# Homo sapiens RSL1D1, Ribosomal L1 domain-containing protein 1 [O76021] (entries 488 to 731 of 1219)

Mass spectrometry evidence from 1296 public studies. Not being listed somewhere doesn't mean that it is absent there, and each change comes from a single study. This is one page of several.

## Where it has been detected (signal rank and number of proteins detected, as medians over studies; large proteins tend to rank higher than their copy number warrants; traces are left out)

Tig120 fibroblasts: #890 of 3500 (1 study)
peripheral blood leukocytes: #980 of 4100 (1 study)
regulatory T cells: #860 of 3100 (1 study)
conventional CD4+ T cells: #850 of 3000 (1 study)
Huh7 cells (Homo sapiens with Zika virus): #670 of 1800 (1 study)
iPSC-derived retinal pigment epithelium: #1400 of 7600 (1 study)
transplanted colon organoids: #1100 of 4700 (1 study)
breast cell lines: #770 of 2300 (1 study)
myoblasts (Homo sapiens with Zika virus): #930 of 3300 (1 study)
BT12 cells: #790 of 2400 (1 study)
articular chondrocytes: #1400 of 7200 (1 study)
H1975 cells: #890 of 3000 (1 study)
cardiac microtissue: #940 of 3300 (1 study)
dental pulp stem cells: #1100 of 4400 (1 study)
spleen: #930 of 3200 (1 study)
urothelial tumoroids: #1000 of 3800 (1 study)
skull bone marrow: #1100 of 4300 (1 study)
thymus: #920 of 3100 (1 study)
MOLT-4 cells: #1200 of 5600 (2 studies, 500 to 2000)
glioblastoma stem cells: #900 of 2900 (2 studies, 520 to 1300)
breast: #1300 of 5900 (3 studies, 560 to 3300)
OMM2.5 cells: #960 of 3400 (1 study)
HGEK-16 gingival keratinocytes: #920 of 3100 (1 study)
choroid plexus organoids: #1300 of 6300 (1 study)
retinal pigment epithelium: #1400 of 7100 (1 study)
iPSC-derived microglia: #1400 of 6700 (2 studies, 1100 to 1700)
LN-229 cells: #750 of 2000 (2 studies, 730 to 760)
intestinal epithelial cell monolayers: #1200 of 5500 (1 study)
nasal epithelium ALI culture (Homo sapiens with Severe acute respiratory syndrome coronavirus 2): #1100 of 4300 (1 study)
Caco-2 cells: #1200 of 5200 (5 studies, 380 to 1600)
Huh7 cells (Homo sapiens with Poliovirus): #720 of 1800 (1 study)
HEK293T cells (Homo sapiens with Human immunodeficiency virus 1): #480 of 800 (1 study)
neuroepithelial stem cells: #970 of 3200 (1 study)
exocrine pancreas: #1300 of 5800 (2 studies, 990 to 1600)
HFFF-TERT fibroblasts (Homo sapiens with human cytomegalovirus): #1300 of 5800 (1 study)
lung microvascular endothelial cells: #1200 of 4600 (1 study)
B cells: #930 of 2900 (3 studies, 700 to 2000)
WI-38 cells: #870 of 2500 (1 study)
pelvis: #1300 of 5400 (1 study)
nasal epithelium ALI culture: #1100 of 4300 (1 study)
vertebra: #1300 of 5700 (1 study)
Hs 766T cells: #850 of 2400 (2 studies, 760 to 940)
HPAC cells: #860 of 2400 (3 studies, 750 to 890)
oral squamous cell carcinoma: #1200 of 4600 (1 study)
coronary artery endothelial cells: #1100 of 3900 (4 studies, 840 to 2500)
SeAx cells: #1000 of 3500 (1 study)
RPTEC/TERT1 cells: #1000 of 3300 (2 studies, 750 to 1300)
aortic smooth muscle cells: #1300 of 5300 (1 study)
synovial fibroblasts: #1200 of 4100 (2 studies, 830 to 1500)
Capan-2 cells: #890 of 2400 (3 studies, 880 to 900)
dermal fibroblasts: #1400 of 5700 (8 studies, middle half 770 to 1900)
myoblasts: #940 of 2700 (2 studies, 920 to 960)
BT40 cells: #1200 of 4600 (1 study)
internal thoracic artery endothelial cells: #1000 of 3000 (1 study)
HGEK-16 gingival keratinocytes (Homo sapiens with Aggregatibacter aphrophilus with Aggregatibacter actinomycetemcomitans): #1100 of 3300 (1 study)
lymphoma cell lines: #1800 of 9100 (1 study)
VM-Cub-1 cells: #910 of 2400 (1 study)
breast tumor: #1200 of 4100 (7 studies, 760 to 2300)
SaOS-2 cells: #1600 of 7000 (1 study)
olfactory neuroepithelial cells: #1000 of 2900 (1 study)
gingival fibroblasts (Homo sapiens with Human alphaherpesvirus 1): #1400 of 5200 (1 study)
DKFZ-BT40 cells: #1400 of 5600 (1 study)
brain microvascular endothelial cells: #1300 of 4900 (5 studies, 780 to 1600)
UM-UC-3 cells: #1200 of 4100 (2 studies, 620 to 1800)
iPSC-derived podocytes: #1100 of 3400 (1 study)
U251 cells: #1400 of 5400 (3 studies, 980 to 2000)
granulosa cells: #1200 of 4000 (4 studies, 740 to 1400)
bone marrow mesenchymal stromal cells: #1300 of 4800 (2 studies, 1300 to 1400)
peripheral blood mononuclear cells: #1500 of 5900 (5 studies, 720 to 3600)
gastric tumor stroma: #760 of 1500 (1 study)
tonsil: #1400 of 5000 (1 study)
Huh7 cells (Homo sapiens with Dengue virus): #830 of 1800 (1 study)
CaOV3 cells: #1400 of 5000 (1 study)
midbrain organoids: #1500 of 6300 (1 study)
BT-20 cells: #1500 of 6000 (2 studies, 370 to 2700)
786-O cells: #860 of 1900 (2 studies, 690 to 1000)
cortical plate: #1000 of 2600 (1 study)
bone marrow leukemic blasts: #920 of 2200 (1 study)
myotubes: #1000 of 2500 (3 studies, 740 to 1400)
testis: #1500 of 5700 (1 study)
meibomian gland carcinoma cells: #1200 of 3800 (1 study)
rectal cancer: #1300 of 4000 (1 study)
skin organoid epidermis: #1700 of 7100 (1 study)
iPSC-derived macrophages: #1400 of 4500 (4 studies, 1200 to 1700)
H4 neuroglioma cells: #1200 of 3500 (1 study)
liver spheroids: #1600 of 5900 (1 study)
differentiated neural progenitor cells: #1600 of 5900 (1 study)
KURAMOCHI cells: #1500 of 5100 (1 study)
podocytes: #1100 of 2900 (1 study)
SiHa cells: #780 of 1400 (1 study)
pancreatic tumor epithelium: #1200 of 3200 (1 study)
RT-112 cells: #1100 of 2600 (2 studies, 830 to 1300)
WaGa cells (Homo sapiens with Merkel cell polyomavirus): #1300 of 4200 (1 study)
AC16 cells: #1700 of 6500 (2 studies, 570 to 2800)
colorectal tumor: #1500 of 5100 (4 studies, 1100 to 1900)
HepaRG cells: #990 of 2200 (1 study)
umbilical cord blood: #980 of 2200 (1 study)
EBC-1 cells: #1800 of 7100 (1 study)
dermal lymphatic endothelial cells: #1400 of 4600 (1 study)
melanoma: #1800 of 7300 (3 studies, 1200 to 2900)
bile duct: #1500 of 4600 (1 study)
PeTa cells: #1300 of 3700 (1 study)
monocyte-derived macrophages: #1500 of 5000 (6 studies, 580 to 2400)
CD4+ CAR-T cells: #1500 of 5100 (1 study)
THP-1 cells (Homo sapiens with Mycobacterium marinum): #1200 of 3100 (1 study)
bone marrow plasma cells: #1500 of 4900 (2 studies, 1200 to 1900)
osteoblasts: #1800 of 7100 (1 study)
lung: #1600 of 5300 (6 studies, 990 to 2500)
prostate cancer organoids: #1800 of 7100 (1 study)
induced hepatocytes: #1700 of 5900 (1 study)
colon: #1500 of 4400 (5 studies, 1400 to 2900)
head and neck squamous cell carcinoma tumor: #2100 of 9200 (1 study)
pancreatic islets: #1500 of 4700 (3 studies, 870 to 1600)
QH cells: #1300 of 3500 (1 study)
skull: #1400 of 4200 (2 studies, 1300 to 1600)
embryo: #770 of 1200 (1 study)
HMEC-1 cells: #1300 of 3300 (1 study)
metastatic tumor: #1000 of 2100 (1 study)
lung adenocarcinoma cells: #1900 of 7100 (2 studies, 390 to 3400)
glioblastoma cells: #1600 of 5000 (6 studies, 660 to 2900)
adipocytes: #1200 of 3000 (1 study)
CFPAC-1 cells: #1100 of 2200 (2 studies, 960 to 1200)
oral squamous cell carcinoma tissue: #940 of 1700 (1 study)
ReN-derived astrocytes: #1100 of 2300 (1 study)
HGEK-16 gingival keratinocytes (Homo sapiens with Aggregatibacter actinomycetemcomitans): #1300 of 3300 (1 study)
pancreatic tumor: #2100 of 8200 (2 studies, 2000 to 2100)
induced neurons: #1900 of 6700 (4 studies, 820 to 2200)
BEAS-2B cells: #1200 of 2500 (3 studies, 640 to 1300)
SNU-387 cells: #1800 of 6300 (2 studies, 1200 to 2500)
cortical organoids: #1600 of 4900 (4 studies, 910 to 2800)
stem cell-derived islets: #1600 of 4700 (1 study)
exocrine pancreas parenchyma: #1100 of 2500 (1 study)
jejunal mucosa: #1900 of 6400 (1 study)
HGEK-16 gingival keratinocytes (Homo sapiens with Aggregatibacter aphrophilus): #1400 of 3300 (1 study)
stem cell-derived cardiomyocyte aggregates: #1500 of 4000 (1 study)
skin: #1400 of 3600 (8 studies, middle half 630 to 1800)
OCI-Ly1 cells: #2100 of 7900 (1 study)
monocytes (Homo sapiens with Zika virus): #1300 of 2800 (1 study)
KGN cells: #1600 of 4100 (3 studies, 1100 to 1600)
anterior lens capsule: #1800 of 5500 (1 study)
lung tumor: #1700 of 4700 (5 studies, 1200 to 2300)
craniopharyngioma: #1500 of 3600 (1 study)
iPSC-derived neural stem cells (Homo sapiens with Dengue virus): #950 of 1500 (1 study)
BeWo b30 cells: #1600 of 4000 (1 study)
pancreatic stroma: #1100 of 2000 (1 study)
endometrium: #1600 of 4000 (1 study)
differentiated neurons: #1400 of 3200 (1 study)
iPSC-derived neural stem cells (Homo sapiens with Zika virus): #990 of 1500 (1 study)
pluripotent stem cell-derived neurons: #1600 of 4100 (1 study)
iPSC-derived neural stem cells: #990 of 1500 (1 study)
cortical neurons: #1200 of 2200 (1 study)
medulloblastoma: #2300 of 7700 (2 studies, 920 to 3600)
mature monocyte-derived dendritic cells: #1600 of 3800 (1 study)
pancreatic β-like cell spheroids: #1300 of 2400 (1 study)
HCT-15 cells: #2000 of 5900 (2 studies, 410 to 3600)
KARPAS-45 cells: #1500 of 3400 (1 study)
MDA-MB-436 cells: #1000 of 1600 (1 study)
pleura: #1900 of 5500 (1 study)
placental villi (Homo sapiens with Zika virus): #1500 of 3200 (1 study)
prefrontal cortex: #2400 of 8500 (1 study)
bone marrow stromal stem cells: #1600 of 3700 (1 study)
monocytes: #1400 of 2900 (4 studies, 1200 to 1800)
sonicate fluid: #1400 of 2700 (1 study)
dentate gyrus: #1900 of 4900 (1 study)
colon goblet cells: #2200 of 6800 (1 study)
skin-derived mast cells: #1700 of 4100 (1 study)
hepatocytes: #1700 of 4100 (7 studies, 1200 to 2000)
epidermis: #1300 of 2300 (3 studies, 440 to 1500)
esophageal epithelium: #1400 of 2500 (1 study)
urine: #1300 of 2300 (1 study)
epidermis of skin equivalent: #1600 of 3700 (1 study)
low-density neutrophils: #1600 of 3200 (1 study)
placental villi: #1600 of 3200 (1 study)
bronchial epithelial cells (Homo sapiens with Severe acute respiratory syndrome coronavirus 2): #2000 of 5400 (1 study)
kidney: #1800 of 4200 (4 studies, 1400 to 2000)
pancreatic duct-like organoids: #2000 of 5200 (2 studies, 1500 to 2500)
HFF-1 cells (Homo sapiens with Monkeypox virus): #1500 of 3000 (1 study)
brown adipocytes: #1500 of 3100 (1 study)
meninges: #1600 of 3100 (1 study)
MUTZ-3 cells: #1800 of 4200 (1 study)
brain organoids (Homo sapiens with Oropouche virus): #2100 of 5200 (1 study)
trigeminal ganglion: #1400 of 2300 (1 study)
frontal lobe: #1600 of 3000 (1 study)
hippocampus: #2100 of 5300 (1 study)
soleus muscle: #2000 of 4700 (2 studies, 1500 to 2400)
Huh-7 Lunet cells: #1500 of 2700 (1 study)
bronchial epithelial cells (Homo sapiens with Severe acute respiratory syndrome-related coronavirus): #2100 of 5400 (1 study)
ALL-SIL cells: #1700 of 3300 (1 study)
IMR-90 cells: #2500 of 7500 (1 study)
liver: #2000 of 4800 (18 studies, middle half 1400 to 2500)
DKFZ-BT66 cells: #2200 of 5700 (1 study)
olfactory mucosa: #1700 of 3300 (1 study)
Purkinje cells: #1700 of 3400 (1 study)
melanoma tumor: #1500 of 2700 (1 study)
SCC61 cells: #1700 of 3300 (1 study)
cardiac fibroblasts: #1700 of 3200 (2 studies, 1100 to 2300)
iPSC-derived dopaminergic neurons: #2800 of 8800 (1 study)
glioblastoma tumor: #1700 of 3100 (1 study)
HFF cells infected with parasites (Toxoplasma gondii with Homo sapiens): #1900 of 4000 (1 study)
SU-DIPGXIII cells: #1500 of 2600 (1 study)
adrenal gland: #2400 of 6300 (3 studies, 2100 to 2900)
cytotrophoblast progenitor cells: #1600 of 2900 (1 study)
cartilage chondrocytes: #1700 of 3100 (1 study)
kidney tubulointerstitium: #2500 of 6800 (1 study)
dermis: #1500 of 2500 (2 studies, 1400 to 1600)
carotid atherosclerotic plaque: #2000 of 4400 (1 study)
pancreatic cancer cell lines: #1800 of 3500 (1 study)
monocyte-derived mature dendritic cells: #1900 of 3900 (1 study)
jejunal enterocytes: #2400 of 6200 (1 study)
brain: #2300 of 5700 (2 studies, 2200 to 2500)
thyroid gland: #2000 of 4100 (2 studies, 1500 to 2400)
primary hepatocytes: #2300 of 5400 (2 studies, 2100 to 2500)
pancreatic ductal adenocarcinoma xenograft (Homo sapiens with Mus musculus): #1600 of 2800 (1 study)
ascending colon: #1500 of 2300 (1 study)
mature monocyte-derived dendritic cells (Homo sapiens with human herpesvirus 1): #1900 of 3800 (1 study)
synovial membrane: #2600 of 7000 (1 study)
hepatocyte spheroids: #1800 of 3400 (2 studies, 1500 to 2200)
cardiac organoids: #2300 of 5200 (2 studies, 2100 to 2500)
teratoma: #1900 of 3400 (1 study)
monocyte-derived mature dendritic cells (Homo sapiens with Human alphaherpesvirus 1): #2000 of 3900 (1 study)
alveolar type 2 epithelial cells: #1600 of 2600 (1 study)
tumor interstitial fluid: #1500 of 2200 (1 study)
mammary epithelial and breast cancer cell lines: #2200 of 4300 (1 study)
macrophages: #2200 of 3900 (1 study)
iris: #1800 of 2800 (1 study)
kidney tubules: #2500 of 5000 (1 study)
colon mucosa: #2500 of 4900 (1 study)
coronary artery smooth muscle cells: #2100 of 3600 (2 studies)
stratum corneum: #2100 of 3500 (1 study)
nasal mucosa: #2200 of 4000 (1 study)
patient-derived glioblastoma cells: #2300 of 4100 (1 study)
mature monocyte-derived dendritic cells (Homo sapiens with human herpesvirus 2): #2200 of 3800 (1 study)
ileum: #2200 of 3500 (1 study)
high-grade glioma: #2200 of 3500 (2 studies, 1300 to 3100)
LOUCY cells: #2200 of 3600 (1 study)
monocyte-derived mature dendritic cells (Homo sapiens with Human alphaherpesvirus 2): #2400 of 3900 (1 study)
paraganglioma: #2200 of 3500 (1 study)
intestinal organoid monolayers (Homo sapiens with microbial community): #3200 of 6300 (1 study)
cerebellum: #2500 of 3700 (1 study)
mesangial cells: #3500 of 6800 (1 study)
right atrium: #3100 of 5200 (2 studies)
left atrium: #3100 of 5300 (1 study)
perirhinal cortex: #3000 of 4900 (1 study)
cerebral cortex: #3200 of 5500 (2 studies, 3100 to 3400)